## Yars2, Tyrosine--tRNA ligase, mitochondrial, Mus musculus

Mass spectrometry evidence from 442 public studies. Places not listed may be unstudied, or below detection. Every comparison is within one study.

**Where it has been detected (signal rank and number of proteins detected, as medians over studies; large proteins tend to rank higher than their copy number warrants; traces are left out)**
* cancer-associated fibroblasts  #890 of 5500 (1 study)
* NSC-34 cells  #1000 of 6300 (1 study)
* Hepa 1-6 cells  #1200 of 7800 (1 study)
* LM3 cells  #1000 of 5800 (1 study)
* activated CD4+ T cells  #1000 of 4600 (2 studies, 930 to 1100)
* mini-oocytes  #1300 of 6000 (1 study)
* N9 microglia  #1300 of 6300 (1 study)
* hepatocytes  #1300 of 6600 (3 studies, 820 to 2000)
* Neuro-2a cells  #1200 of 5200 (4 studies, 1100 to 1600)
* RAW264.7 cells (Mus musculus with Streptococcus suis)  #920 of 2800 (1 study)
* BV-2 cells  #1400 of 6200 (3 studies, 1300 to 2000)
* IMG microglial cells  #1600 of 7700 (2 studies, 1200 to 2000)
* hippocampal neurons  #1600 of 7300 (2 studies, 460 to 2700)
* intestinal organoids  #1400 of 5300 (2 studies, 1200 to 1600)
* cardiomyocytes  #1200 of 3900 (2 studies)
* B16-F10 cells  #1700 of 7400 (1 study)
* CT26 cells  #900 of 2100 (1 study)
* heart left ventricle  #1300 of 4200 (5 studies, 920 to 1800)
* Th17 cells  #1600 of 6000 (1 study)
* left ventricle  #1500 of 4800 (5 studies, 1100 to 1700)
* immortalized macrophages  #1500 of 4900 (1 study)
* KP-1 cells  #1300 of 3600 (1 study)
* somites  #1900 of 7500 (1 study)
* muscle-tendon junction  #1300 of 3400 (1 study)
* spinal cord neural stem cells  #1700 of 5400 (1 study)
* CLU177 cells  #1500 of 4100 (1 study)
* posterior presomitic mesoderm  #2000 of 7400 (1 study)
* primary myoblasts  #1600 of 5000 (2 studies, 1300 to 2000)
* fetal liver HSPCs  #1400 of 3800 (1 study)
* mIMCD-3 cells  #1700 of 5100 (2 studies, 1400 to 1900)
* right ventricle  #1600 of 4900 (3 studies, 1500 to 1900)
* CGR8 cells  #1800 of 6000 (1 study)
* kidney tubules  #1900 of 6100 (2 studies, 1500 to 2200)
* Y1 cells  #1400 of 3400 (1 study)
* blood progenitor cells  #2200 of 8300 (1 study)
* naive CD4+ T cells  #1600 of 4200 (2 studies, 1500 to 1700)
* heart  #1600 of 4200 (26 studies, middle half 1200 to 2000)
* midbrain  #1800 of 5100 (1 study)
* retinal progenitor cells  #1700 of 4700 (1 study)
* BMA3.1A7 cells  #1900 of 5500 (1 study)
* brown adipose tissue  #1700 of 4600 (9 studies, middle half 1400 to 2300)
* anterior presomitic mesoderm  #2200 of 7500 (1 study)
* Pfa1 cells  #1700 of 4100 (1 study)
* immortalized bone marrow-derived macrophages  #1900 of 5100 (3 studies, 1800 to 2200)
* kidney medullary cells  #1700 of 4200 (1 study)
* RIL-175 cells  #1200 of 1900 (1 study)
* NIH-3T3 cells  #1800 of 4600 (6 studies, 1500 to 2700)
* left atrium  #2000 of 5300 (2 studies, 1800 to 2100)
* hematopoietic progenitor cells  #2300 of 6600 (1 study)
* KPK cells  #1700 of 3700 (1 study)
* CD8+ T cells  #2300 of 6800 (10 studies, middle half 1900 to 3500)
* colon epithelial cells  #2200 of 5800 (4 studies, 2000 to 3500)
* RAW264.7 cells  #2100 of 5300 (3 studies, 2100 to 2600)
* LLC cells  #2100 of 5500 (1 study)
* frontal cortex  #2100 of 5400 (2 studies, 2000 to 2300)
* activated B cells  #2600 of 7800 (2 studies, 2400 to 2700)
* liver  #2100 of 5200 (67 studies, middle half 1800 to 2400)
* gastric epithelial cells  #2000 of 4400 (1 study)
* GT1-7 cells  #1800 of 3700 (1 study)
* head  #2300 of 5800 (1 study)
* MPC3 cells  #1500 of 2500 (1 study)
* Th2 cells  #2600 of 7200 (2 studies, 2400 to 2700)
* right atrium  #2300 of 5500 (2 studies, 2200 to 2400)
* full-grown oocytes  #1900 of 3800 (2 studies, 1500 to 2300)
* ileum  #2400 of 6100 (1 study)
* fibroblasts  #2500 of 6400 (2 studies, 1400 to 3600)
* embryonic fibroblasts  #2500 of 6500 (17 studies, middle half 2100 to 2800)
* lung adenocarcinoma cells  #2300 of 5500 (1 study)
* MEF cells  #2300 of 5100 (1 study)
* late 2-cell embryo  #2300 of 5200 (2 studies, 1800 to 2800)
* gastruloids  #2300 of 5000 (1 study)
* muscle satellite cells  #1700 of 2700 (1 study)
* nucleus accumbens  #2400 of 5400 (1 study)
* adipose tissue  #2600 of 6500 (1 study)
* spermatogonia  #2500 of 5900 (2 studies, 1700 to 3300)
* proximal colon  #2500 of 5900 (1 study)
* Pfa1 embryonic fibroblasts  #1700 of 2800 (1 study)
* colon epithelium (Mus musculus with Citrobacter rodentium)  #2600 of 6300 (1 study)
* skeletal muscle  #2400 of 5200 (4 studies, 1300 to 4100)
* J774A.1 cells  #2500 of 5900 (1 study)
* embryonic stem cells  #2300 of 5000 (23 studies, middle half 1800 to 2700)
* soleus muscle  #2300 of 4900 (4 studies, 1600 to 3100)
* pancreas  #2900 of 7400 (2 studies, 2700 to 3000)
* late 1-cell embryo  #2400 of 5200 (2 studies, 1700 to 3100)
* gastrocnemius muscle  #2200 of 4300 (2 studies, 1900 to 2500)
* C2C12 cells  #2600 of 6100 (2 studies, 2400 to 2900)
* neural stem cells  #2100 of 4000 (3 studies, 1500 to 3600)
* diaphragm  #2600 of 6100 (1 study)
* cardiac outflow tract  #2700 of 6200 (1 study)
* embryo  #2500 of 5400 (2 studies, 2000 to 3000)
* lymph node fibroblastic reticular cells  #1800 of 2800 (1 study)
* MII oocytes  #2500 of 5200 (2 studies, 1900 to 3100)
* oocytes  #2100 of 3700 (3 studies, 2100 to 2500)
* CD4+ T cells  #2900 of 7100 (5 studies, 2400 to 3900)
* kidney  #2600 of 5500 (20 studies, middle half 1800 to 2600)
* cortical astrocytes  #2800 of 6500 (1 study)
* bone marrow inflammatory monocytes  #2800 of 6700 (1 study)
* thalamus  #3300 of 8800 (1 study)
* AML12 cells  #2600 of 5600 (2 studies, 2400 to 2800)
* osteoclasts  #2100 of 3400 (1 study)
* small intestine epithelium  #2500 of 4900 (1 study)
* reprogrammed hepatocytes  #2200 of 3800 (1 study)
* quadriceps muscle  #2300 of 4200 (2 studies, 2000 to 2600)
* pre-B cells  #2000 of 3100 (1 study)
* microglia  #3000 of 6800 (4 studies, 1300 to 4300)
* blastocyst  #2400 of 4400 (3 studies, 1500 to 3000)
* cytotoxic T cells  #3000 of 6600 (5 studies, 2700 to 3300)
* pluripotent stem cells  #3100 of 7000 (1 study)
* distal colon  #2900 of 6000 (1 study)
* striatum  #2800 of 5700 (7 studies, 2000 to 3800)
* neuroblastoma tumor  #3400 of 8200 (2 studies, 2800 to 3900)
* ventral tegmental area  #2100 of 3200 (1 study)
* submandibular gland  #2300 of 3900 (1 study)
* small intestine  #3100 of 6900 (1 study)
* MH22a cells  #3000 of 6300 (1 study)
* neural retina  #2800 of 5300 (1 study)
* hepatoma cells  #3500 of 8600 (1 study)
* brain endothelial cells  #3200 of 7200 (1 study)
* T-cell blasts  #2500 of 4100 (1 study)
* iKras PDAC cells  #2700 of 5100 (1 study)
* Hoxb8 progenitor cells  #2600 of 4800 (1 study)
* lymph node T cells  #3200 of 7000 (1 study)
* colon  #3600 of 8800 (3 studies, 2700 to 4500)
* forebrain  #3400 of 7600 (1 study)
* podocytes  #3300 of 7400 (1 study)
* Ba/F3 cells  #2800 of 5300 (2 studies, 2500 to 3200)
* corpus callosum  #2800 of 5100 (2 studies)
* thoracic aorta  #3500 of 7900 (1 study)
* NCU10K cells  #2300 of 3600 (1 study)
* primary neurons  #3800 of 9200 (1 study)
* glomerulus  #2600 of 4100 (2 studies, 2400 to 2700)
* Hoxb8-derived macrophages  #2900 of 5100 (2 studies, 2700 to 3000)
* activated splenocytes  #2800 of 5000 (1 study)
* tendon  #2400 of 3600 (1 study)
* intestinal epithelial cells  #3400 of 7300 (1 study)
* cerebral cortex  #3200 of 6500 (8 studies, middle half 2400 to 3900)
* brain  #3100 of 6000 (24 studies, middle half 2600 to 3500)
* retina  #3200 of 6100 (5 studies, 2300 to 4800)
* small cell lung cancer cells  #3100 of 5700 (1 study)
* naive CD8+ T cells  #2700 of 4300 (1 study)
* ovary  #3600 of 7900 (1 study)
* pancreatic cancer organoids  #2900 of 5100 (1 study)
* embryo head  #3500 of 7400 (1 study)
* spleen  #3700 of 8200 (6 studies, 3500 to 5600)
* pancreatic islets  #3500 of 7200 (4 studies, 3300 to 3700)
* bEnd.3 cells  #3000 of 5300 (2 studies, 2900 to 3100)
* muscle  #2400 of 3500 (1 study)
* spermatocytes  #3400 of 7000 (1 study)
* preCFU-E bone marrow progenitors  #2700 of 4400 (1 study)
* hippocampus  #3100 of 5500 (15 studies, middle half 2400 to 3200)
* cultured hippocampal neurons  #2800 of 4400 (1 study)
* dentate gyrus  #2900 of 4700 (1 study)
* spinal cord stem cell cultures  #2900 of 4900 (1 study)
* B16 cells  #3200 of 5600 (1 study)
* pancreatic cancer cells  #3600 of 7100 (1 study)
* cortical neurons  #3400 of 6500 (4 studies, 2500 to 4800)
* T cells  #3500 of 6800 (2 studies, 2700 to 4400)
* cerebellum  #3500 of 6600 (5 studies, 1800 to 3900)
* spleen B cells  #3300 of 5900 (2 studies)
* muscle stem cells  #3600 of 6900 (1 study)
* bone marrow-derived macrophages  #3500 of 6500 (3 studies, 3500 to 4400)
* large intestine  #3800 of 7300 (1 study)
* hypothalamus  #3600 of 6700 (4 studies, 3500 to 3900)
* pancreatic epithelial cells  #3300 of 5400 (1 study)
* epididymal white adipose tissue  #3100 of 4800 (1 study)
* glomeruli  #4500 of 9700 (1 study)
* E0771 cells  #3500 of 6000 (1 study)
* ML-1 cells  #3800 of 7000 (1 study)
* subcutaneous adipose tissue  #4300 of 8700 (1 study)
* dorsal root ganglion  #4300 of 8800 (2 studies, 3900 to 4800)
* round spermatids  #3900 of 7000 (1 study)
* astrocytes  #3700 of 6200 (1 study)
* lung tumor  #3500 of 5500 (1 study)
* prefrontal cortex  #3700 of 6200 (3 studies, 3000 to 3800)
* spinal cord macrophages  #4400 of 8400 (1 study)
* tenocytes  #3800 of 6200 (1 study)
* intestine  #4300 of 8000 (1 study)
* AML cells  #3600 of 5600 (1 study)
* stomach  #4300 of 7700 (3 studies, 3600 to 5000)
* B cells  #4000 of 6800 (2 studies, 3800 to 4300)
* visceral adipose tissue  #4600 of 8700 (1 study)
* thymus  #4400 of 8000 (1 study)
* MutuDC cells  #4000 of 6400 (1 study)
* cultured microglia  #4300 of 7000 (1 study)
* gonadal white adipocytes  #4600 of 7600 (1 study)
* testis  #4900 of 8400 (3 studies, 3700 to 5900)
* bone marrow  #4700 of 7600 (2 studies, 4000 to 5300)
* peritoneal macrophages  #4700 of 6800 (1 study)
* lung  #5400 of 8200 (6 studies, 3300 to 6400)
* MIN6 cells  #5800 of 8300 (1 study)

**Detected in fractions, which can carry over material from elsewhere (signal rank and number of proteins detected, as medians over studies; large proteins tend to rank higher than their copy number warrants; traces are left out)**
* heart, mitochondria  #470 of 2200 (2 studies, 390 to 550)
* brown adipocytes, mitochondria  #690 of 3200 (1 study)
* brown adipose tissue, mitochondria  #940 of 4300 (1 study)
* mesothelial cells, membranes  #1200 of 6000 (1 study)
* heart left ventricle, soluble fraction  #1300 of 5500 (1 study)
* bone marrow, membranes  #1700 of 8900 (1 study)
* liver, cytoplasm  #1700 of 6600 (1 study)
* embryonic stem cells, nucleus  #1700 of 6700 (1 study)
* small intestinal epithelial cells, membranes  #1800 of 6400 (1 study)

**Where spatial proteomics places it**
* mitochondrion  cortical neurons, liver, E14TG2a cells

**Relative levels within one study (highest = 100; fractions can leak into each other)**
* kidney 100, spleen 7
* BV-2 cells 100, cultured microglia 16, microglia 7
* kidney 100, liver 86, brain 85, heart 63, down to lung 27
* dorsal spinal cord 100, dorsal root ganglion 52, paw skin 48, sciatic nerve 45
* fractions of 4T1 cells: blebbisomes 100, motile vesicles 18, 2800 g pellet 13, large extracellular vesicles 7, down to small extracellular vesicles 1

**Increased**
* LPS + IL-4 stimulation vs naive [primary B cells from mouse lymph nodes, activated in culture]: 2.7× (n=3)
* activated vs naive [primary B cells from mouse lymph nodes]: 1.9× (n=3)
* LPS and IL-4 (24 h) vs naive [CD19+ B cells sorted from lymph nodes of adult C57BL/6 mice]: 1.9× (n=3)
* TLR9 ligand added vs none, in wild-type B cells stimulated with anti-IgM and anti-CD40 [splenic CD23+ B cells from mice, purified and stimulated in vitro]: 1.4× (n=4)
* TLR9 ligand added vs none, in Rock1 knockout B cells stimulated with anti-IgM and anti-CD40 [splenic CD23+ B cells from mice, purified and stimulated in vitro]: 1.4× (n=4)
* anti-CD40 + IL-4 (40 h) vs naive [B cells purified from lymph nodes of adult C57BL/6 mice]: 2.3× (n=3)
* anti-IgM (40 h) vs naive [B cells purified from lymph nodes of adult C57BL/6 mice]: 2× (n=3)
* anti-IgM + anti-CD40 (40 h) vs naive [B cells purified from lymph nodes of adult C57BL/6 mice]: 2.4× (n=3)
* anti-IgM + anti-CD40 + IL-4 (40 h) vs naive [B cells purified from lymph nodes of adult C57BL/6 mice]: 2.6× (n=3)
* anti-IgM + IL-4 (40 h) vs naive [B cells purified from lymph nodes of adult C57BL/6 mice]: 2.3× (n=3)
* voluntary wheel running vs sedentary, female mice at ZT4 [biceps femoris muscle of young mice]: 2.1× (n=3)
* 4 weeks vs 1 week of age [brain of C57BL/6J mice]: 1.5× (n=9)
* CD3/CD28 activation for 24 h vs non-stimulated, empty vector [primary CD4+ T cells from mice transduced with an empty vector]: 1.6× (n=4)
* CD3/CD28 activation for 48 h vs non-stimulated, empty vector [primary CD4+ T cells from mice transduced with an empty vector]: 2.1× (n=4)
* CD3/CD28 stimulation for 48 h vs not stimulated, Foxk1 knockout [CD8+ T cells from wild-type mice]: 2.7× (n=4)
* wild-type C. rodentium-attached cells (6 dpi) vs uninfected [EpCAM+ colonic epithelial cells sorted from distal colon of C57BL/6 mice]: 1.4× (n=3)
* CRM12 C. rodentium-attached cells (6 dpi) vs uninfected [EpCAM+ colonic epithelial cells sorted from distal colon of C57BL/6 mice]: 1.4× (n=3)
* CYLD-deficient vs wild-type, day 4 of reprogramming [mouse embryonic fibroblasts and early iPSC colonies during reprogramming with Yamanaka factors]: 1.6× (n=3)
* day 3 vs day 0 of reprogramming, CYLD-deficient [mouse embryonic fibroblasts and early iPSC colonies during reprogramming with Yamanaka factors]: 1.8× (n=3)
* Lonp1 siRNA knockdown (48 h) vs non-targeting siRNA [immortalized mouse embryonic fibroblasts]: 1.6× (n=3)
* Clpp knockout plus Lonp1 knockdown vs control [immortalized mouse embryonic fibroblasts]: 1.9× (n=3)
* 48 h of epiblast-like cell induction vs untreated [mouse embryonic stem cells (E14TG2a) differentiated towards epiblast-like cells]: 1.5× (n=4)
* 72 h of epiblast-like cell induction vs untreated [mouse embryonic stem cells (E14TG2a) differentiated towards epiblast-like cells]: 1.5× (n=4)
* muscle-specific Taz knockout vs wild type, both on high-fat control diet [gastrocnemius muscle of adult male mice]: 2.1× (n=5)
* Ssbp1 knockout vs control [ultrapure mitochondria isolated from hearts of 17-week-old mice]: 2.1× (n=5)
* Polrmt knockout vs control [Percoll-purified mitochondria from hearts of mice]: 2.5× (n=9)
* Tfam knockout vs control [Percoll-purified mitochondria from hearts of mice]: 2.6× (n=2)
* Mterf4 knockout vs control [Percoll-purified mitochondria from hearts of mice]: 2.7× (n=4)
* Lrpprc knockout vs control [Percoll-purified mitochondria from hearts of mice]: 2× (n=3); this study has 2 more such comparisons
* cardiomyocyte Rhot1/2 knockout vs control, at 4 weeks of age [left ventricular heart tissue of mice with cardiomyocyte-selective Rhot1/2 deletion or controls]: 1.3× (n=6)
* wild-type Citrobacter rodentium infection vs uninfected [intestinal epithelial cells isolated from the colon of mice]: 1.5× (n=2)
* 4 weeks vs 1 week of age [kidney of C57BL/6J mice]: 2× (n=10)
* liver-specific Lonp1 knockout vs wild type [liver of mice]: 1.6× (n=3)
* long-acting glucagon analogue vs vehicle, chow diet [liver of mice]: 1.7× (n=4)
* osmotic stress (sucrose 450 mosm/L, 24 h) vs control medium, both mock transfected [mouse embryonic fibroblast (MEF) cells]: 2× (n=5)
* osmotic stress (sucrose 450 mosm/L, 24 h) vs control medium, both Bpgm knockdown [mouse embryonic fibroblast (MEF) cells]: 2× (n=5)
* 8F mini-oocytes (day 21) vs in vivo fully grown oocytes [oocyte-like cells (mini-oocytes) induced in culture from mouse embryonic stem cells vs fully grown oocytes collected from ovaries of mice]: 1.5× (n=3)
* 24 h activation with anti-CD3/CD28 vs resting, young mice [naive CD4+ T cells purified from spleens of mice]: 3.1× (n=3)
* Mfn2 knockout vs control, at 8 weeks [YFP-high sorted Purkinje neurons of mice]: 1.7× (n=3)
* cold (5 °C) vs thermoneutral (30 °C), 3 weeks [subcutaneous white adipose tissue of male C57BL/6J mice]: 2.9× (n=5)

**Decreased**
* DSS colitis day 10 vs healthy [decellularized extracellular matrix of colon from mice]: 2.1× (n=5)
* DSS colitis day 38 vs healthy [decellularized extracellular matrix of colon from mice]: 2.5× (n=5)
* DSS colitis day 80 vs healthy [decellularized extracellular matrix of colon from mice]: 3.3× (n=5)
* C. rodentium-attached vs non-attached cells, wild-type infection at 6 dpi [EpCAM+ colonic epithelial cells sorted from distal colon of C57BL/6 mice]: 1.4× (n=3)
* Usp30 knockout vs wild type, IL-2 maintained [in vitro activated cytotoxic T lymphocytes from mouse, maintained in IL-2]: 2.3× (n=4)
* Usp30 knockout vs wild type, both restimulated with anti-CD3 for 4.5 h [in vitro activated cytotoxic T lymphocytes from mouse, maintained in IL-2]: 2.1× (n=4)
* Usp30 knockout vs wild type, both restimulated with anti-CD3 for 4.5 h plus cycloheximide [in vitro activated cytotoxic T lymphocytes from mouse, maintained in IL-2]: 2.2× (n=4)
* 120 h vs 0 h [mouse embryonic stem cell-derived gastruloids]: 1.6× (n=3)
* day 4 neutrophils vs day 0 progenitors, control cells [neutrophils differentiated from mouse Hoxb8 cells for 4 days vs mouse Hoxb8 cell-derived progenitors, before differentiation]: 1.7× (n=3)
* Pam3CSK4 priming then transfected Kdo2-lipid A vs untreated [immortalized bone-marrow-derived macrophages from mice]: 2.6× (n=3)
* Pam3CSK4 priming then transfected lipid IVa vs untreated [immortalized bone-marrow-derived macrophages from mice]: 2.9× (n=3)
* unilateral ureteral obstruction vs sham operation [kidney of adult mice]: quantified only in Sham (n=5)
* hepatocyte-specific Atg7 knockout vs control [cytoplasmic fraction of livers from 3-month-old C57BL/6 mice]: 1.7×
* TUT4/7 inhibitor 2266 vs DMSO vehicle [Meis1/Hoxa9-transformed mouse leukemic cells]: 1.8× (n=4)
* postnatal day 5 vs day 2 [oocytes isolated from mouse ovaries]: 2.1× (n=6)
* Pkp2 conditional knockout vs control [right ventricle of mice]: 1.4× (n=5)

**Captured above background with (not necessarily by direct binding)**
* Twinkle-K320E-APEX2 vs empty vector [APEX2 proximity-labelling streptavidin pull-downs from mouse C2C12 myoblasts]: quantified only in K320E-APEX2 (n=3)
* hydroxylamine-treated vs no-hydroxylamine control, LPS-stimulated cells [acyl-biotin exchange pull-downs from immortalized mouse bone marrow-derived macrophages]: 2.8× (n=3)
* SSBP1 antibody vs PABPC1 antibody [antibody-guided proximity-labeling pull-downs from mouse RAW264.7 macrophage cells]: 2.5× (n=3)
* TurboID-TTP pull-down vs TurboID alone, both after epoxomicin for 4 h [streptavidin pull-downs of biotinylated proteins from mouse RAW264.7 macrophage cells expressing TurboID]: 3.4× (n=3)

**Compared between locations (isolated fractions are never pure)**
* MoVes vs large EVs [extracellular vesicles from mouse 4T1 breast cancer cells]: 2.3× higher (n=3)
* dorsal spinal cord vs dorsal root ganglia [Mus musculus]: 1.9× higher (n=6)
* kidney vs brain [Mus musculus]: 1.6× higher (n=2)
* liver vs brain [Mus musculus]: 1.3× higher (n=2)
* lung vs liver, ZT7 [Mus musculus nuclear extract]: 4.5× lower (n=3)
* lung vs liver, ZT10 [Mus musculus nuclear extract]: 3.9× lower (n=3)
* nucleus vs cytosol [mouse neural stem cells]: 1.7× higher (n=4)
* preCFU-E vs preMegE, both wild type [Mus musculus]: 3× higher (n=3)
* right atrium vs right ventricle [heart tissue of mice]: 2× lower (n=3)
* TIS vs parental cell lysate [Mus musculus T-cell blasts]: 2.1× higher (n=3)
* tendon vs central muscle [soleus muscle of mice, dissected into parts]: 2.7× lower (n=4)
* tendon vs muscle-tendon junction [soleus muscle of mice, dissected into parts]: 2.9× lower (n=4)